== POU domain, class 2, transcription factor 3 (Pou2f3) in Mus musculus ==

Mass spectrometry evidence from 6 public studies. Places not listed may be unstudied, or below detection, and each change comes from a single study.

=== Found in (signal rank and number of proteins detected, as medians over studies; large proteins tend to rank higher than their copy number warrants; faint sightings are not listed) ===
embryonic stem cells | rank 3500 of 7200 (2 studies, 3400 to 3700)
thymus | rank 4000 of 7900 (2 studies, 3800 to 4100)
lung adenocarcinoma cells | rank 3700 of 5500 (1 study)

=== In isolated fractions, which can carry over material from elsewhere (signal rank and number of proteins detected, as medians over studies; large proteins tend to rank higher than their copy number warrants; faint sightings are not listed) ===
embryonic stem cells, nuclear extract | rank 880 of 3800 (1 study)